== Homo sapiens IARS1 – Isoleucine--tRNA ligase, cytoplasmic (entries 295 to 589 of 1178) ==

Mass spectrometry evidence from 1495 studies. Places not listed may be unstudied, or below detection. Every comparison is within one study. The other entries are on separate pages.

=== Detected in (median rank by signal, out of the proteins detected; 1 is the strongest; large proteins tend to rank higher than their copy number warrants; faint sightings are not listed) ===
  cholangiocytes [no. 500 of 7500 (1 study)]
  neural stem cells [no. 530 of 8400 (2 studies, 440 to 620)]
  bone marrow mesenchymal stem cells [no. 370 of 4000 (3 studies, 220 to 1000)]
  triple-negative breast cancer cells [no. 280 of 2300 (1 study)]
  endothelial cells [no. 300 of 2700 (2 studies, 100 to 500)]
  H9 embryonic stem cells [no. 400 of 4600 (1 study)]
  dermal lymphatic endothelial cells [no. 400 of 4600 (1 study)]
  SET-2 cells [no. 460 of 5900 (1 study)]
  WPMY-1 cells [no. 330 of 3100 (1 study)]
  pericytes (Homo sapiens with Human immunodeficiency virus 1 with Severe acute respiratory syndrome coronavirus 2) [no. 480 of 6500 (1 study)]
  LM3 cells [no. 440 of 5300 (1 study)]
  LN-229 cells [no. 320 of 2900 (1 study)]
  SW620 cells [no. 430 of 5000 (6 studies, 170 to 560)]
  MM.1S cells [no. 450 of 5600 (8 studies, middle half 370 to 560)]
  MEG-01 cells [no. 520 of 7300 (2 studies, 390 to 640)]
  ChiPS4 cells [no. 380 of 3900 (1 study)]
  limbal epithelial stem cells [no. 390 of 4100 (1 study)]
  KARPAS-45 cells [no. 350 of 3400 (1 study)]
  lymphoma cell lines [no. 580 of 9100 (1 study)]
  OMM2.3 cells [no. 350 of 3300 (1 study)]
  patient-derived glioblastoma cells [no. 390 of 4100 (1 study)]
  EOL-1 cells [no. 470 of 5900 (1 study)]
  TT cells [no. 550 of 8100 (1 study)]
  OV231 cells [no. 520 of 7200 (1 study)]
  CD34+ hematopoietic stem/progenitor cells [no. 520 of 7000 (1 study)]
  MDA-MB-415 cells [no. 400 of 4000 (1 study)]
  bone marrow mesenchymal progenitor cells [no. 370 of 3500 (1 study)]
  H4 cells [no. 450 of 5100 (1 study)]
  ARPE-19 cells [no. 510 of 6600 (2 studies, 280 to 740)]
  cultured adipocytes [no. 490 of 6000 (1 study)]
  SiHa cells (Homo sapiens with Human papillomavirus type 16) [no. 400 of 3900 (1 study)]
  BLM cells [no. 560 of 7700 (1 study)]
  PEER cells [no. 370 of 3400 (1 study)]
  THP-1 macrophages [no. 440 of 4800 (9 studies, middle half 370 to 680)]
  HSB-2 cells [no. 370 of 3300 (1 study)]
  bronchial epithelial cells (Homo sapiens with Severe acute respiratory syndrome-related coronavirus) [no. 470 of 5400 (1 study)]
  dentate gyrus [no. 450 of 4900 (1 study)]
  induced neurons [no. 490 of 5900 (5 studies, 410 to 600)]
  SCC61 cells [no. 370 of 3300 (1 study)]
  HBEC3-KT cells [no. 440 of 4600 (1 study)]
  Huh7 cells [no. 540 of 6900 (13 studies, middle half 370 to 690)]
  trophectoderm-like cells [no. 600 of 8600 (1 study)]
  OVSAHO cells [no. 460 of 5000 (1 study)]
  myoblasts (Homo sapiens with Zika virus) [no. 370 of 3300 (1 study)]
  THP-1 cells [no. 430 of 4400 (20 studies, middle half 320 to 590)]
  cultured breast cell line [no. 540 of 6900 (1 study)]
  HMy2.C1R cells [no. 570 of 7700 (1 study)]
  PC-3 cells [no. 500 of 5800 (10 studies, middle half 280 to 570)]
  myoblasts [no. 340 of 2700 (2 studies, 330 to 340)]
  pancreatic neuroendocrine neoplasm [no. 550 of 7000 (1 study)]
  brain endothelial cells [no. 600 of 8500 (1 study)]
  organotypic epidermis [no. 540 of 6700 (1 study)]
  iPSC-derived endothelial cells [no. 540 of 6700 (1 study)]
  ovarian tumor [no. 560 of 7300 (3 studies, 470 to 860)]
  CD34+ bone marrow cells [no. 420 of 4100 (1 study)]
  CHLA-266 cells [no. 350 of 2700 (1 study)]
  AML cells [no. 510 of 5800 (4 studies, 170 to 1500)]
  Hs 766T cells [no. 320 of 2400 (2 studies, 320 to 330)]
  LP-1 cells [no. 600 of 8100 (1 study)]
  trophoblast stem cells [no. 480 of 5200 (2 studies, 210 to 740)]
  SW480 and SW620 cells [no. 400 of 3700 (1 study)]
  IGROV1 cells [no. 480 of 5200 (1 study)]
  medulloblastoma tumor [no. 600 of 8300 (1 study)]
  MCF7 cells [no. 430 of 4200 (37 studies, middle half 330 to 660)]
  HUVEC [no. 520 of 6000 (7 studies, 230 to 810)]
  osteoblasts [no. 560 of 7100 (1 study)]
  prostate cancer cells [no. 560 of 7100 (3 studies, 460 to 1100)]
  T24 cells [no. 440 of 4400 (4 studies, 120 to 1400)]
  SW1710 cells [no. 340 of 2500 (1 study)]
  peripheral blood mononuclear cells [no. 530 of 6100 (4 studies, 400 to 2100)]
  pericytes (Homo sapiens with Severe acute respiratory syndrome coronavirus 2) [no. 550 of 6500 (1 study)]
  HCC827 cells [no. 460 of 4500 (2 studies, 150 to 770)]
  HaCaT cells [no. 390 of 3200 (8 studies, middle half 280 to 480)]
  ABC-1 cells [no. 400 of 3300 (1 study)]
  lung adenocarcinoma cells [no. 580 of 7100 (2 studies, 270 to 890)]
  aortic endothelial cells [no. 540 of 6100 (2 studies, 440 to 650)]
  U251 cells [no. 510 of 5400 (3 studies, 240 to 980)]
  HT-29 cells [no. 590 of 7100 (6 studies, 360 to 1100)]
  medulloblastoma [no. 610 of 7700 (2 studies, 580 to 640)]
  bronchial epithelial cells (Homo sapiens with Severe acute respiratory syndrome coronavirus 2) [no. 510 of 5400 (1 study)]
  melanoma [no. 600 of 7300 (3 studies, 490 to 1500)]
  iPSC-derived cardioids [no. 470 of 4600 (1 study)]
  RPE1 cells [no. 380 of 3000 (6 studies, 230 to 940)]
  SK-MEL-147 cells [no. 630 of 8000 (1 study)]
  lung microvascular endothelial cells [no. 480 of 4600 (1 study)]
  lung tumor [no. 480 of 4700 (5 studies, 240 to 1100)]
  testis [no. 530 of 5700 (1 study)]
  KM12SM cells [no. 580 of 6700 (1 study)]
  A431/CCKBR cells [no. 420 of 3500 (1 study)]
  cortical organoids [no. 490 of 4800 (5 studies, 280 to 700)]
  PL-21 cells [no. 540 of 5700 (1 study)]
  HCC1937 cells [no. 460 of 4100 (1 study)]
  NUGC cells [no. 340 of 2200 (1 study)]
  HUVEC-CS cells [no. 560 of 5900 (1 study)]
  C1R cells [no. 340 of 2200 (1 study)]
  NCI-H1650 cells [no. 420 of 3300 (1 study)]
  HPDE cells [no. 360 of 2500 (1 study)]
  glioblastoma cells [no. 440 of 3600 (5 studies, 200 to 1000)]
  SU.86.86 cells [no. 650 of 7900 (1 study)]
  OSU-CLL cells [no. 210 of 840 (1 study)]
  dermal fibroblasts [no. 530 of 5300 (10 studies, middle half 320 to 940)]
  prostate cancer organoids [no. 620 of 7100 (1 study)]
  OE33 cells [no. 500 of 4600 (2 studies, 380 to 620)]
  iPSC-derived cortical neurons [no. 550 of 5500 (2 studies, 250 to 840)]
  SUIT-2.028 cells [no. 310 of 1700 (1 study)]
  kidney endothelial cells [no. 680 of 8500 (1 study)]
  iPSC-derived cardiomyocyte differentiation culture [no. 490 of 4400 (1 study)]
  HepG2 cells [no. 580 of 6000 (20 studies, middle half 390 to 740)]
  choroid plexus organoids [no. 590 of 6300 (1 study)]
  liver endothelial cells [no. 690 of 8400 (1 study)]
  Caki-2 cells [no. 430 of 3300 (1 study)]
  CD4+CCR6+ T cells [no. 530 of 5000 (1 study)]
  HT-1080 cells [no. 530 of 5000 (5 studies, 110 to 990)]
  pancreatic duct-like organoids [no. 490 of 4200 (1 study)]
  2102Ep cells [no. 430 of 3200 (1 study)]
  iPSC-derived podocytes [no. 440 of 3400 (1 study)]
  SQ20B cells [no. 430 of 3200 (1 study)]
  astrocytes (Homo sapiens with Severe acute respiratory syndrome coronavirus 2) [no. 560 of 5600 (1 study)]
  bronchial epithelial cells [no. 460 of 3700 (3 studies, 450 to 900)]
  proximal tubular epithelial cells [no. 600 of 6400 (1 study)]
  KYSE-270 cells [no. 690 of 8300 (1 study)]
  skin fibroblasts [no. 480 of 3900 (10 studies, middle half 310 to 780)]
  foreskin fibroblasts [no. 420 of 3000 (3 studies, 220 to 430)]
  NIH:OVCAR-3 cells [no. 540 of 4900 (1 study)]
  SK-N-BE(2)-C cells [no. 530 of 4700 (1 study)]
  SK-N-SH cells (Homo sapiens with West Nile virus) [no. 440 of 3200 (1 study)]
  A549 cells (Homo sapiens with Severe acute respiratory syndrome coronavirus 2) [no. 490 of 4100 (4 studies, 140 to 760)]
  KM12C cells [no. 640 of 6800 (1 study)]
  SK-N-SH cells (Homo sapiens with Japanese encephalitis virus) [no. 440 of 3200 (1 study)]
  iPSC-derived cardiomyocytes [no. 530 of 4600 (8 studies, middle half 350 to 600)]
  HFF cells infected with parasites (Toxoplasma gondii with Homo sapiens) [no. 490 of 4000 (1 study)]
  synovial membrane [no. 650 of 7000 (1 study)]
  HFF-1 cells [no. 530 of 4700 (4 studies, 250 to 600)]
  PNT1A cells [no. 570 of 5300 (1 study)]
  Panc-1 cells [no. 590 of 5600 (8 studies, middle half 420 to 880)]
  iPSC-derived midbrain progenitor cells [no. 640 of 6700 (1 study)]
  pancreatic islets [no. 540 of 4700 (3 studies, 400 to 610)]
  lung endothelial cells [no. 730 of 8500 (1 study)]
  cerebral organoids [no. 580 of 5400 (9 studies, middle half 300 to 1000)]
  JSQ-3 cells [no. 450 of 3300 (1 study)]
  pancreas [no. 470 of 3600 (6 studies, 320 to 1200)]
  MFM223 and MDA-MB-231 cells [no. 660 of 6900 (1 study)]
  HEK293T cells (Homo sapiens with Severe acute respiratory syndrome coronavirus 2) [no. 580 of 5200 (1 study)]
  breast tumor [no. 510 of 4100 (7 studies, 360 to 940)]
  Ishikawa cells [no. 590 of 5400 (2 studies, 310 to 870)]
  exocrine pancreas [no. 610 of 5800 (2 studies, 410 to 820)]
  cardiac endothelial cells [no. 740 of 8400 (1 study)]
  RH36 cells [no. 530 of 4300 (1 study)]
  neuroblastoma cells [no. 420 of 2700 (2 studies, 180 to 670)]
  HSMM-C3 cells [no. 520 of 4100 (1 study)]
  RPMI-8226 cells [no. 570 of 4900 (3 studies, 410 to 640)]
  cortical plate [no. 420 of 2600 (1 study)]
  peripheral blood leukemia cells [no. 620 of 5600 (3 studies, 560 to 750)]
  exocrine pancreas parenchyma [no. 410 of 2500 (1 study)]
  tumor [no. 650 of 6200 (1 study)]
  blood outgrowth endothelial cells [no. 760 of 8300 (1 study)]
  MNT-1 cells [no. 630 of 5800 (2 studies, 220 to 1000)]
  neural progenitor cells [no. 520 of 4000 (6 studies, 360 to 1300)]
  naive T cells [no. 610 of 5400 (1 study)]
  SK-OV-3 cells [no. 550 of 4400 (4 studies, 300 to 2100)]
  podocytes [no. 430 of 2700 (2 studies, 310 to 550)]
  activated CD4+ T cells [no. 490 of 3400 (1 study)]
  AML blasts [no. 640 of 5800 (2 studies, 550 to 730)]
  SK-N-SH cells [no. 490 of 3300 (1 study)]
  sperm [no. 540 of 4000 (7 studies, 270 to 1300)]
  midbrain organoids [no. 560 of 4400 (2 studies, 270 to 850)]
  Calu-3 cells (Homo sapiens with Severe acute respiratory syndrome coronavirus 2) [no. 730 of 7400 (4 studies, 240 to 990)]
  AGS cells [no. 620 of 5300 (3 studies, 510 to 700)]
  JHOC-5 cells [no. 710 of 6900 (2 studies, 560 to 860)]
  iPSC-derived dopaminergic neurons [no. 800 of 8800 (1 study)]
  Caco-2 cells (Homo sapiens with Severe acute respiratory syndrome coronavirus 2) [no. 610 of 5100 (4 studies, 210 to 1200)]
  IMR-90 cells [no. 740 of 7500 (1 study)]
  astrocytes (Homo sapiens with Human immunodeficiency virus 1 with Severe acute respiratory syndrome coronavirus 2) [no. 640 of 5600 (1 study)]
  A375R cells [no. 640 of 5600 (1 study)]
  honeycomb cyst airway [no. 510 of 3500 (1 study)]
  MKN cells [no. 410 of 2200 (1 study)]
  Capan-2 cells [no. 430 of 2400 (3 studies, 280 to 440)]
  ES-2 cells [no. 610 of 4800 (1 study)]
  BE(2)-C cells [no. 650 of 5400 (2 studies, 400 to 900)]
  memory T cells [no. 660 of 5500 (1 study)]
  HBLAK cells [no. 440 of 2400 (1 study)]
  pluripotent stem cells [no. 670 of 5600 (1 study)]
  Purkinje cells [no. 520 of 3400 (1 study)]
  THP-1 cells (Homo sapiens with Mycobacterium marinum) [no. 490 of 3100 (1 study)]
  colorectal adenoma [no. 640 of 5200 (2 studies, 620 to 670)]
  NCI-H23 cells [no. 660 of 5400 (2 studies, 630 to 680)]
  N/TERT-1 keratinocytes [no. 740 of 6900 (1 study)]
  3D bone model [no. 520 of 3300 (1 study)]
  ECRF24 cells [no. 520 of 3300 (1 study)]
  pluripotent stem cell-derived neurons [no. 570 of 4100 (1 study)]
  HSC-6 cells [no. 510 of 3200 (1 study)]
  astrocytes [no. 570 of 4000 (3 studies, 380 to 600)]
  endothelial colony forming cells [no. 820 of 8300 (1 study)]
  glioblastoma stem cells [no. 490 of 2900 (2 studies, 290 to 690)]
  VCaP cells [no. 720 of 6300 (2 studies, 560 to 870)]
  retina [no. 580 of 4100 (2 studies, 330 to 830)]
  RPTEC/TERT1 cells [no. 520 of 3300 (2 studies, 460 to 590)]
  low-density neutrophils [no. 520 of 3200 (1 study)]
  umbilical vein endothelial cells [no. 590 of 4100 (6 studies, 200 to 780)]
  T cells [no. 570 of 3900 (6 studies, 240 to 1000)]
  jejunal enteroids [no. 760 of 6700 (1 study)]
  ovarian carcinoma [no. 610 of 4400 (1 study)]
  hCMEC/D3 cells [no. 680 of 5500 (2 studies, 570 to 800)]
  bone marrow reticulocytes [no. 390 of 1700 (1 study)]
  AMO-1 cells [no. 580 of 3900 (2 studies, 490 to 670)]
  Huh7 xenograft tumor (Homo sapiens with Mus musculus) [no. 620 of 4400 (1 study)]
  prefrontal cortex [no. 860 of 8500 (1 study)]
  kidney tubulointerstitium [no. 770 of 6800 (1 study)]
  MO3.13 cells [no. 420 of 2000 (3 studies, 230 to 560)]
  BJ fibroblasts [no. 470 of 2500 (1 study)]
  hematopoietic stem cells [no. 550 of 3500 (1 study)]
  SK-MEL-2 cells [no. 760 of 6600 (1 study)]
  gingival fibroblasts (Homo sapiens with Human alphaherpesvirus 1) [no. 680 of 5200 (1 study)]
  iPSC-derived microglia [no. 760 of 6500 (3 studies, 510 to 1600)]
  hippocampal graft (Homo sapiens with Mus musculus) [no. 820 of 7600 (1 study)]
  brown adipocytes [no. 520 of 3100 (1 study)]
  Caki-1 cells [no. 440 of 2200 (3 studies, 260 to 690)]
  colon organoids [no. 550 of 3300 (3 studies, 70 to 1000)]
  endometrial organoids [no. 310 of 1100 (1 study)]
  A431 cells [no. 740 of 6200 (4 studies, 430 to 910)]
  HPAF-II cells [no. 490 of 2700 (3 studies, 340 to 620)]
  HFE cells [no. 390 of 1700 (1 study)]
  786-O cells [no. 390 of 1600 (3 studies, 350 to 420)]
  CD8+ T cells [no. 500 of 2800 (2 studies, 290 to 720)]
  umbilical cord blood [no. 450 of 2200 (1 study)]
  A1847 cells [no. 640 of 4400 (1 study)]
  NCM460 cells [no. 350 of 1300 (1 study)]
  colon [no. 640 of 4400 (7 studies, 480 to 1400)]
  monocyte-derived macrophages [no. 640 of 4300 (9 studies, middle half 240 to 1500)]
  KURAMOCHI cells [no. 690 of 5100 (1 study)]
  nasal epithelium ALI culture [no. 640 of 4300 (1 study)]
  SU-DIPGXIII cells [no. 500 of 2600 (1 study)]
  liver spheroids [no. 750 of 5900 (1 study)]
  nasal epithelium ALI culture (Homo sapiens with Severe acute respiratory syndrome coronavirus 2) [no. 650 of 4300 (1 study)]
  SUP-T1 cells [no. 510 of 2700 (2 studies, 340 to 690)]
  gastric tumor tissue [no. 380 of 1500 (1 study)]
  keratinocytes [no. 630 of 4100 (6 studies, 230 to 840)]
  iPSC-derived neural stem cells (Homo sapiens with Zika virus) [no. 380 of 1500 (1 study)]
  AC16 cells [no. 800 of 6500 (2 studies, 530 to 1100)]
  iPSC-derived astrocytes [no. 820 of 6800 (4 studies, 720 to 1000)]
  esophagus [no. 580 of 3400 (5 studies, 380 to 1600)]
  A549-ACE2 cells (Homo sapiens with Severe acute respiratory syndrome-related coronavirus) [no. 760 of 5700 (1 study)]
  HFF-1 cells (Homo sapiens with Monkeypox virus) [no. 550 of 3000 (1 study)]
  SF188 cells [no. 530 of 2800 (1 study)]
  epithelial cells [no. 540 of 2900 (1 study)]
  HK-2 cells (Homo sapiens with Severe acute respiratory syndrome coronavirus 2) [no. 660 of 4300 (1 study)]
  paraganglioma [no. 590 of 3500 (1 study)]
  HK-2 cells [no. 680 of 4600 (2 studies, 530 to 840)]
  Calu-3 cells [no. 870 of 7400 (2 studies, 700 to 1000)]
  WM-266-4 cells [no. 500 of 2500 (1 study)]
  WI-38 cells [no. 510 of 2500 (1 study)]
  pancreatic cancer cell lines [no. 610 of 3500 (1 study)]
  esophageal epithelium [no. 520 of 2500 (1 study)]
  H1944 cells [no. 530 of 2700 (1 study)]
  CD8+ CAR-T cells [no. 830 of 6400 (1 study)]
  H226 cells [no. 580 of 3100 (1 study)]
  skin dermal-epidermal junction [no. 320 of 920 (1 study)]
  BeWo b30 cells [no. 660 of 4000 (1 study)]
  liver metastasis [no. 880 of 7000 (1 study)]
  small airway [no. 540 of 2600 (1 study)]
  cytotrophoblast progenitor cells [no. 570 of 2900 (1 study)]
  pancreatic tumor epithelium [no. 590 of 3200 (1 study)]
  SK-HEP-1 cells [no. 640 of 3600 (1 study)]
  451Lu cells [no. 670 of 4000 (1 study)]
  RMG-1 cells [no. 540 of 2500 (1 study)]
  induced regulatory T cells [no. 630 of 3500 (1 study)]
  peripheral blood leukocytes [no. 680 of 4100 (1 study)]
  C-33 A cells [no. 400 of 1400 (1 study)]
  colorectal tumor [no. 690 of 4000 (5 studies, 580 to 1300)]
  SK-BR-3 cells [no. 810 of 5600 (3 studies, 280 to 1600)]
  ventricular zone [no. 550 of 2600 (1 study)]
  peripheral blood AML blasts [no. 810 of 5500 (1 study)]
  iPSC-derived neural stem cells (Homo sapiens with Dengue virus) [no. 420 of 1500 (1 study)]
  neural stem cell spheroids [no. 560 of 2600 (1 study)]
  colon goblet cells [no. 900 of 6800 (1 study)]
  maternal-fetal contact region [no. 380 of 1200 (1 study)]
  iPSC-derived macrophages [no. 740 of 4500 (4 studies, 480 to 1600)]
  CFPAC-1 cells [no. 520 of 2200 (2 studies, 500 to 530)]
  chronic lymphocytic leukemia cells [no. 680 of 3800 (3 studies, 650 to 1400)]
  stem cell-derived islets [no. 760 of 4700 (1 study)]
  nasal mucosa [no. 700 of 4000 (1 study)]
  aortic smooth muscle cells [no. 810 of 5300 (1 study)]
  pancreatic β-like cell spheroids [no. 550 of 2400 (1 study)]
  MUTZ-3 cells [no. 730 of 4200 (1 study)]
  skin organoid epidermis [no. 960 of 7100 (1 study)]
  OMM2.5 cells [no. 660 of 3400 (1 study)]
  CaOV3 cells [no. 810 of 5000 (1 study)]
  RT-112 cells [no. 580 of 2600 (2 studies, 89 to 1100)]
  H292 cells [no. 470 of 1700 (1 study)]
  SNU-387 cells [no. 920 of 6300 (2 studies, 780 to 1000)]
  SUIT-2 cells [no. 550 of 2300 (2 studies, 520 to 580)]
  BEAS-2B cells [no. 580 of 2500 (3 studies, 550 to 1100)]
  skin tumor [no. 940 of 6500 (1 study)]
  HEL cells [no. 870 of 5500 (1 study)]
  macrophages [no. 710 of 3600 (2 studies, 510 to 900)]